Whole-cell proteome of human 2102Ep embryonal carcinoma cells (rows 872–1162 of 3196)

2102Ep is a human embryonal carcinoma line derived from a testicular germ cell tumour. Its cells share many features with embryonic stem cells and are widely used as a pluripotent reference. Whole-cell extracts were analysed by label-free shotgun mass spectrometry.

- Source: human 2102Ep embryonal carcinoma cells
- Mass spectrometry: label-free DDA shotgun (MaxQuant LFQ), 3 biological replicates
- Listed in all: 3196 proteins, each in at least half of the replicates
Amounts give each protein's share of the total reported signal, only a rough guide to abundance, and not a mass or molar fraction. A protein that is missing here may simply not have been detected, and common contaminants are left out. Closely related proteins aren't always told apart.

Brain acid soluble protein 1 (BASP1): 160 ppm; Alpha-aminoadipic semialdehyde synthase, mitochondrial (AASS): 160 ppm; Lipase maturation factor 1 (LMF1): 160 ppm; Heterogeneous nuclear ribonucleoprotein H2 (HNRNPH2): 160 ppm; Thymosin beta-10 (TMSB10): 160 ppm; PAT complex subunit CCDC47 (CCDC47): 160 ppm; Aminopeptidase B (RNPEP): 160 ppm; Ribosome biogenesis protein WDR12 (WDR12): 160 ppm; V-type proton ATPase subunit B, brain isoform (ATP6V1B2): 160 ppm; Adenylosuccinate lyase (ADSL): 160 ppm; ADP-sugar pyrophosphatase (NUDT5): 160 ppm; Eukaryotic translation initiation factor 3 subunit K (EIF3K): 160 ppm; WW domain-binding protein 11 (WBP11): 160 ppm.
Apolipoprotein E (APOE): 160 ppm; Fatty acid-binding protein, heart (FABP3): 160 ppm; Nuclear pore complex protein Nup155 (NUP155): 160 ppm; E3 ubiquitin-protein ligase TRIM71 (TRIM71): 160 ppm; Reticulocalbin-3 (RCN3): 150 ppm; Argininosuccinate synthase (ASS1): 150 ppm; S-formylglutathione hydrolase (ESD): 150 ppm; Prolyl 4-hydroxylase subunit alpha-2 (P4HA2): 150 ppm; ATP-dependent 6-phosphofructokinase, platelet type (PFKP): 150 ppm; ERO1-like protein alpha (ERO1A): 150 ppm; Copine-1 (CPNE1): 150 ppm; Lymphoid-specific helicase (HELLS): 150 ppm; Malignant T-cell-amplified sequence 1 (MCTS1): 150 ppm.
Epoxide hydrolase 1 (EPHX1): 150 ppm; Importin subunit alpha-7 (KPNA6): 150 ppm; Developmental pluripotency-associated protein 4 (DPPA4): 150 ppm; Mesencephalic astrocyte-derived neurotrophic factor (MANF): 150 ppm; 3-beta-hydroxysteroid-Delta(8),Delta(7)-isomerase (EBP): 150 ppm; Transcription factor BTF3 (BTF3): 150 ppm; RNA-binding protein FXR1 (FXR1): 150 ppm; Tripeptidyl-peptidase 1 (TPP1): 150 ppm; Aldehyde dehydrogenase, mitochondrial (ALDH2): 150 ppm; Very-long-chain 3-oxoacyl-CoA reductase (HSD17B12): 150 ppm; Transmembrane glycoprotein NMB (GPNMB): 150 ppm; Solute carrier family 2, facilitated glucose transporter member 1 (SLC2A1): 150 ppm; Translocon-associated protein subunit delta (SSR4): 150 ppm.
Spermine synthase (SMS): 150 ppm; Exportin-5 (XPO5): 150 ppm; Alpha-mannosidase 2C1 (MAN2C1): 150 ppm; Zinc finger protein 462 (ZNF462): 150 ppm; Visinin-like protein 1 (VSNL1): 150 ppm; Cellular retinoic acid-binding protein 1 (CRABP1): 150 ppm; Glia-derived nexin (SERPINE2): 150 ppm; Proline-, glutamic acid- and leucine-rich protein 1 (PELP1): 150 ppm; Actin-like protein 6A (ACTL6A): 150 ppm; Cell division cycle 5-like protein (CDC5L): 150 ppm; Protein S100-A10 (S100A10): 150 ppm; F-actin-capping protein subunit alpha-2 (CAPZA2): 140 ppm; Signal peptide peptidase (HM13): 140 ppm.
Mitochondrial import receptor subunit TOM70 (TOMM70): 140 ppm; Caprin-1 (CAPRIN1): 140 ppm; Probable ATP-dependent RNA helicase DDX27 (DDX27): 140 ppm; Procollagen-lysine,2-oxoglutarate 5-dioxygenase 1 (PLOD1): 140 ppm; AP-1 complex subunit beta-1 (AP1B1): 140 ppm; Transmembrane protein 43 (TMEM43): 140 ppm; RNA-binding protein 14 (RBM14): 140 ppm; HEAT repeat-containing protein 1 (HEATR1): 140 ppm; CD63 antigen (CD63): 140 ppm; Acidic leucine-rich nuclear phosphoprotein 32 family member B (ANP32B): 140 ppm; DnaJ homolog subfamily C member 8 (DNAJC8): 140 ppm; Na(+)/H(+) exchange regulatory cofactor NHE-RF1 (NHERF1): 140 ppm; Lysosome membrane protein 2 (SCARB2): 140 ppm.
Proteasome activator complex subunit 1 (PSME1): 140 ppm; Methionine aminopeptidase 2 (METAP2): 140 ppm; Spliceosome associated factor 3, U4/U6 recycling protein (SART3): 140 ppm; Lysosomal alpha-glucosidase (GAA): 140 ppm; Nucleosome assembly protein 1-like 4 (NAP1L4): 140 ppm; WD40 repeat-containing protein SMU1 (SMU1): 140 ppm; Cation-dependent mannose-6-phosphate receptor (M6PR): 140 ppm; BUB3-interacting and GLEBS motif-containing protein ZNF207 (ZNF207): 140 ppm; NPC intracellular cholesterol transporter 2 (NPC2): 140 ppm; Flavin reductase (NADPH) (BLVRB): 140 ppm; Mitochondrial import inner membrane translocase subunit Tim13 (TIMM13): 140 ppm; Calpain-2 catalytic subunit (CAPN2): 140 ppm; Src substrate cortactin (CTTN): 140 ppm.
NEDD8-activating enzyme E1 catalytic subunit (UBA3): 140 ppm; Cyclin-dependent kinase 1 (CDK1): 140 ppm; La-related protein 1 (LARP1): 140 ppm; Ubiquilin-1 (UBQLN1): 140 ppm; Small COPII coat GTPase SAR1A (SAR1A): 140 ppm; EH domain-containing protein 1 (EHD1): 140 ppm; Signal recognition particle 9 kDa protein (SRP9): 140 ppm; Glutaminase kidney isoform, mitochondrial (GLS): 140 ppm; Cation-independent mannose-6-phosphate receptor (IGF2R): 140 ppm; Aminoacyl tRNA synthase complex-interacting multifunctional protein 2 (AIMP2): 140 ppm; Nucleoplasmin-3 (NPM3): 140 ppm; Eukaryotic translation initiation factor 3 subunit H (EIF3H): 140 ppm; Uroporphyrinogen decarboxylase (UROD): 140 ppm.
ATP-binding cassette sub-family F member 1 (ABCF1): 140 ppm; Condensin complex subunit 1 (NCAPD2): 130 ppm; Surfeit locus protein 4 (SURF4): 130 ppm; Crk-like protein (CRKL): 130 ppm; Ubiquitin-conjugating enzyme E2 D3 (UBE2D3/UBE2D2): 130 ppm; Phenylalanine--tRNA ligase alpha subunit (FARSA): 130 ppm; MYG1 exonuclease (MYG1): 130 ppm; Nuclear mitotic apparatus protein 1 (NUMA1): 130 ppm; RNA-binding protein 39 (RBM39): 130 ppm; Zinc phosphodiesterase ELAC protein 2 (ELAC2): 130 ppm; Microsomal glutathione S-transferase 1 (MGST1): 130 ppm; Glyoxylate reductase/hydroxypyruvate reductase (GRHPR): 130 ppm; Phospholipase A-2-activating protein (PLAA): 130 ppm.
Ubiquitin-conjugating enzyme E2 K (UBE2K): 130 ppm; 3-ketoacyl-CoA thiolase, mitochondrial (ACAA2): 130 ppm; GLOD4: 130 ppm; RNA-binding protein 12 (RBM12): 130 ppm; Gamma-interferon-inducible protein 16 (IFI16): 130 ppm; Signal transducer and activator of transcription 1-alpha/beta (STAT1): 130 ppm; Histone H1.0 (H1-0): 130 ppm; Cytochrome c oxidase subunit 5B, mitochondrial (COX5B): 130 ppm; Ras GTPase-activating protein-binding protein 2 (G3BP2): 130 ppm; Tripartite motif-containing protein 26 (TRIM26): 130 ppm; Protein Niban 2 (NIBAN2): 130 ppm; Ribosome biogenesis protein BRX1 homolog (BRIX1): 130 ppm; Large ribosomal subunit protein bL12m (MRPL12): 130 ppm.
Delta(24)-sterol reductase (DHCR24): 130 ppm; Helicase MOV-10 (MOV10): 130 ppm; Methionine adenosyltransferase 2 subunit beta (MAT2B): 130 ppm; Carbonyl reductase [NADPH] 1 (CBR1): 130 ppm; S-adenosylhomocysteine hydrolase-like protein 1 (AHCYL1): 130 ppm; Protein transport protein Sec23B (SEC23B): 130 ppm; Neprilysin (MME): 130 ppm; Protein transport protein Sec24C (SEC24C): 130 ppm; Dipeptidyl peptidase 4 (DPP4): 130 ppm; Sorcin (SRI): 130 ppm; Apoptotic chromatin condensation inducer in the nucleus (ACIN1): 130 ppm; CD59 glycoprotein (CD59): 130 ppm; Serine/arginine repetitive matrix protein 1 (SRRM1): 130 ppm.
Dual specificity mitogen-activated protein kinase kinase 2 (MAP2K2): 130 ppm; Cell cycle and apoptosis regulator protein 2 (CCAR2): 120 ppm; RRP12-like protein (RRP12): 120 ppm; WD repeat-containing protein 43 (WDR43): 120 ppm; Protein DEK (DEK): 120 ppm; Guanine nucleotide-binding protein G(I)/G(S)/G(T) subunit beta-1 (GNB1): 120 ppm; Very long-chain specific acyl-CoA dehydrogenase, mitochondrial (ACADVL): 120 ppm; Nuclear pore complex protein Nup205 (NUP205): 120 ppm; ATP-dependent RNA helicase DDX19A (DDX19A/DDX19B): 120 ppm; Acetyl-CoA carboxylase 1 (ACACA): 120 ppm; Eukaryotic translation initiation factor 5B (EIF5B): 120 ppm; Adenylosuccinate synthetase isozyme 2 (ADSS2): 120 ppm; Thioredoxin domain-containing protein 17 (TXNDC17): 120 ppm.
ATP-dependent RNA helicase DDX42 (DDX42): 120 ppm; Cytochrome c oxidase subunit 6B1 (COX6B1): 120 ppm; Chromobox protein homolog 5 (CBX5): 120 ppm; Transcription factor A, mitochondrial (TFAM): 120 ppm; Isocitrate dehydrogenase [NADP], mitochondrial (IDH2): 120 ppm; High mobility group nucleosome-binding domain-containing protein 3 (HMGN3): 120 ppm; HLA class I histocompatibility antigen, A alpha chain (HLA-A): 120 ppm; MARCKS-related protein (MARCKSL1): 120 ppm; Protein S100-A13 (S100A13): 120 ppm; Eukaryotic initiation factor 4A-II (EIF4A2): 120 ppm; Mitochondrial 2-oxoglutarate/malate carrier protein (SLC25A11): 120 ppm; Nestin (NES): 120 ppm; Transcription elongation regulator 1 (TCERG1): 120 ppm.
Protein lin-28 homolog B (LIN28B): 120 ppm; Hydroxyacyl-coenzyme A dehydrogenase, mitochondrial (HADH): 120 ppm; Rootletin (CROCC): 120 ppm; SWI/SNF complex subunit SMARCC1 (SMARCC1): 120 ppm; Thioredoxin domain-containing protein 12 (TXNDC12): 120 ppm; Ferritin light chain (FTL): 120 ppm; U2 small nuclear ribonucleoprotein A' (SNRPA1): 120 ppm; Lysosomal Pro-X carboxypeptidase (PRCP): 120 ppm; Myotrophin (MTPN): 120 ppm; Tyrosine-protein phosphatase non-receptor type 11 (PTPN11): 120 ppm; Myeloid-derived growth factor (MYDGF): 120 ppm; Quinone oxidoreductase (CRYZ): 120 ppm; Double-stranded RNA-binding protein Staufen homolog 1 (STAU1): 120 ppm.
Mitochondrial import receptor subunit TOM40 homolog (TOMM40): 120 ppm; Eukaryotic translation initiation factor 4 gamma 2 (EIF4G2): 120 ppm; Splicing factor 3A subunit 2 (SF3A2): 120 ppm; Costars family protein ABRACL (ABRACL): 120 ppm; Ras-related protein Rab-2A (RAB2A): 120 ppm; DNA-directed RNA polymerase II subunit RPB2 (POLR2B): 120 ppm; Uridine 5'-monophosphate synthase (UMPS): 120 ppm; Acyl-protein thioesterase 1 (LYPLA1): 120 ppm; Actin-related protein 2/3 complex subunit 1A (ARPC1A): 120 ppm; AP-1 complex subunit gamma-1 (AP1G1): 120 ppm; Histone deacetylase 2 (HDAC2): 120 ppm; Endothelial differentiation-related factor 1 (EDF1): 120 ppm; Calponin-3 (CNN3): 120 ppm.
SH3 domain-binding glutamic acid-rich-like protein 3 (SH3BGRL3): 120 ppm; NEDD8-activating enzyme E1 regulatory subunit (NAE1): 120 ppm; Protein diaphanous homolog 1 (DIAPH1): 120 ppm; Translin (TSN): 120 ppm; Annexin A4 (ANXA4): 120 ppm; Beta-arrestin-1 (ARRB1): 110 ppm; Transcription factor BTF3 homolog 4 (BTF3L4): 110 ppm; Far upstream element-binding protein 3 (FUBP3): 110 ppm; Serine/threonine-protein kinase PAK 2 (PAK2): 110 ppm; SAP domain-containing ribonucleoprotein (SARNP): 110 ppm; Cytoskeleton-associated protein 5 (CKAP5): 110 ppm; Junction plakoglobin (JUP): 110 ppm; Kinesin-1 heavy chain (KIF5B): 110 ppm.
Melanoma-associated antigen D2 (MAGED2): 110 ppm; Large proline-rich protein BAG6 (BAG6): 110 ppm; UMP-CMP kinase (CMPK1): 110 ppm; Ras-related protein Ral-A (RALA): 110 ppm; Nucleolar protein 6 (NOL6): 110 ppm; Succinate dehydrogenase [ubiquinone] flavoprotein subunit, mitochondrial (SDHA): 110 ppm; Dynactin subunit 1 (DCTN1): 110 ppm; Nardilysin (NRDC): 110 ppm; Cysteine--tRNA ligase, cytoplasmic (CARS1): 110 ppm; Alpha-soluble NSF attachment protein (NAPA): 110 ppm; Phosphoserine phosphatase (PSPH): 110 ppm; Astrocytic phosphoprotein PEA-15 (PEA15): 110 ppm; Protein-glutamine gamma-glutamyltransferase 2 (TGM2): 110 ppm.
Coronin-1B (CORO1B): 110 ppm; Gamma-glutamyl hydrolase (GGH): 110 ppm; Ras-related protein Rab-1B (RAB1B): 110 ppm; Ubiquitin-like modifier-activating enzyme 6 (UBA6): 110 ppm; Cytotoxic granule associated RNA binding protein TIA1 (TIA1): 110 ppm; Translocation protein SEC63 homolog (SEC63): 110 ppm; Ras-related protein Rab-14 (RAB14): 110 ppm; Serine/arginine repetitive matrix protein 2 (SRRM2): 110 ppm; THO complex subunit 2 (THOC2): 110 ppm; Pre-rRNA-processing protein TSR1 homolog (TSR1): 110 ppm; Growth factor receptor-bound protein 2 (GRB2): 110 ppm; GTP-binding protein 4 (GTPBP4): 110 ppm; Cleavage and polyadenylation specificity factor subunit 7 (CPSF7): 110 ppm.
Cystathionine gamma-lyase (CTH): 110 ppm; COP9 signalosome complex subunit 6 (COPS6): 110 ppm; 5'-3' exonuclease PLD3 (PLD3): 110 ppm; Serine/threonine-protein phosphatase CPPED1 (CPPED1): 110 ppm; Ubiquitin carboxyl-terminal hydrolase 39 (USP39): 110 ppm; Monocarboxylate transporter 1 (SLC16A1): 110 ppm; Mannosyl-oligosaccharide glucosidase (MOGS): 110 ppm; Glutathione S-transferase 3, mitochondrial (MGST3): 110 ppm; BRCA2 and CDKN1A-interacting protein (BCCIP): 110 ppm; Echinoderm microtubule-associated protein-like 4 (EML4): 110 ppm; Prefoldin subunit 5 (PFDN5): 110 ppm; Sterol-4-alpha-carboxylate 3-dehydrogenase, decarboxylating (NSDHL): 110 ppm; eIF5-mimic protein 2 (BZW1): 110 ppm.
Jupiter microtubule associated homolog 1 (JPT1): 110 ppm; Vesicle-fusing ATPase (NSF): 110 ppm; Cytoplasmic FMR1-interacting protein 1 (CYFIP1): 110 ppm; Eukaryotic translation initiation factor 5 (EIF5): 110 ppm; Thioredoxin-related transmembrane protein 1 (TMX1): 110 ppm; Low molecular weight phosphotyrosine protein phosphatase (ACP1): 110 ppm; COP9 signalosome complex subunit 3 (COPS3): 100 ppm; Polypyrimidine tract-binding protein 3 (PTBP3): 100 ppm; Acetyl-CoA acetyltransferase, mitochondrial (ACAT1): 100 ppm; Progranulin (GRN): 100 ppm; Transportin-3 (TNPO3): 100 ppm; Platelet-activating factor acetylhydrolase IB subunit alpha1 (PAFAH1B3): 100 ppm; CD44 antigen (CD44): 100 ppm.
Very-long-chain enoyl-CoA reductase (TECR): 100 ppm; U5 small nuclear ribonucleoprotein 40 kDa protein (SNRNP40): 100 ppm; Serine/threonine-protein phosphatase PP1-beta catalytic subunit (PPP1CB): 100 ppm; (E3-independent) E2 ubiquitin-conjugating enzyme (UBE2O): 100 ppm; Alpha-2-macroglobulin receptor-associated protein (LRPAP1): 100 ppm; Glutamine amidotransferase-like class 1 domain-containing protein 3, mitochondrial (GATD3): 100 ppm; Eukaryotic translation initiation factor 1 (EIF1): 100 ppm; Annexin A7 (ANXA7): 100 ppm; TATA-binding protein-associated factor 2N (TAF15): 100 ppm; Gem-associated protein 5 (GEMIN5): 100 ppm; Ubiquitin-like FUBI-ribosomal protein eS30 fusion protein (FAU): 100 ppm; NAD-dependent malic enzyme, mitochondrial (ME2): 100 ppm; NADH-ubiquinone oxidoreductase 75 kDa subunit, mitochondrial (NDUFS1): 100 ppm.
DNA (cytosine-5)-methyltransferase 1 (DNMT1): 100 ppm; Inhibitor of nuclear factor kappa-B kinase-interacting protein (IKBIP): 100 ppm; Long-chain-fatty-acid--CoA ligase 4 (ACSL4): 100 ppm; 14 kDa phosphohistidine phosphatase (PHPT1): 100 ppm; Amidophosphoribosyltransferase (PPAT): 100 ppm; Serine/threonine-protein phosphatase 2A activator (PTPA): 100 ppm; Integrin alpha-2 (ITGA2): 100 ppm; COP9 signalosome complex subunit 4 (COPS4): 100 ppm; Very-long-chain (3R)-3-hydroxyacyl-CoA dehydratase 3 (HACD3): 100 ppm; Mitochondrial inner membrane m-AAA protease component AFG3L2 (AFG3L2): 100 ppm; 26S proteasome non-ATPase regulatory subunit 10 (PSMD10): 100 ppm; NEDD8-conjugating enzyme Ubc12 (UBE2M): 100 ppm; Eukaryotic translation initiation factor 4E (EIF4E): 100 ppm.
Pescadillo homolog (PES1): 99 ppm; Dynactin subunit 2 (DCTN2): 99 ppm; Large ribosomal subunit protein eL42 (RPL36A/RPL36AL): 99 ppm; Desmoplakin (DSP): 99 ppm; Sorting nexin-12 (SNX12): 99 ppm; U6 snRNA-associated Sm-like protein LSm4 (LSM4): 99 ppm; Ataxin-10 (ATXN10): 99 ppm; Aflatoxin B1 aldehyde reductase member 2 (AKR7A2): 98 ppm; U2 snRNP-associated SURP motif-containing protein (U2SURP): 98 ppm; Methionine aminopeptidase 1 (METAP1): 98 ppm; Phosphatidylinositol transfer protein beta isoform (PITPNB): 98 ppm; Profilin-2 (PFN2): 98 ppm; Nuclear cap-binding protein subunit 1 (NCBP1): 98 ppm.
Coactosin-like protein (COTL1): 98 ppm; ATP synthase F(0) complex subunit f, mitochondrial (ATP5MF-PTCD1): 97 ppm; Methylosome protein WDR77 (WDR77): 97 ppm; DNA fragmentation factor subunit alpha (DFFA): 97 ppm; Proteasome activator complex subunit 2 (PSME2): 97 ppm.